**TG 12:0_16:0_16:0**

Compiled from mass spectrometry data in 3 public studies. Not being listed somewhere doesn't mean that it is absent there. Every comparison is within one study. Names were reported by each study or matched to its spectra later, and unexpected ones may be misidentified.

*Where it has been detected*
skeletal muscle (Danio rerio) [1 study]
blood plasma (Homo sapiens) [1 study]
retina (Mus musculus) [1 study]